== CHMP2B Charged multivesicular body protein 2b in Drosophila melanogaster ==

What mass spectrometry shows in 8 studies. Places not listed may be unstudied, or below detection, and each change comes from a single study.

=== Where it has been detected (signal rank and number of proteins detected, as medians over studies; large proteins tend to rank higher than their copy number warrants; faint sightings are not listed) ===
- S2R+ cells [#1900 of 4200 (1 study)]
- larva [#2300 of 5100 (2 studies, 1600 to 2900)]
- prepupa [#2800 of 6900 (1 study)]
- testis [#3700 of 5700 (1 study)]

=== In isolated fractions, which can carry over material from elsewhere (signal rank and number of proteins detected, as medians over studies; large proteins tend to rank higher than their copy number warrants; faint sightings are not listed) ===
- L2-4 cells, chromatin [#880 of 3400 (1 study)]
- L2-4 cells, soluble nuclear extract [#1000 of 3800 (1 study)]

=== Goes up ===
- P. entomophila infection (16 h) vs uninfected — dissected guts of adult female Drosophila melanogaster — 1.5× (n=5)
- salm knockdown vs wild type — indirect flight muscles of adult Drosophila melanogaster — 5.2× (n=2)
- Lsp2 knockdown vs control — Drosophila melanogaster prepupae — 1.6× (n=6)

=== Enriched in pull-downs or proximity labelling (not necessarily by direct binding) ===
- cytosolic V5-TurboID vs lacZ without TurboID — NeutrAvidin pull-downs of biotinylated proteins from fat body of non-ablated Drosophila melanogaster larvae, sampled at the 0 h time point — quantified only in cytosolic V5-TurboID (n=3)

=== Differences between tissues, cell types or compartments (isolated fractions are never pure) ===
- jump muscle vs flight muscle — Drosophila melanogaster — 1.9× higher (n=2)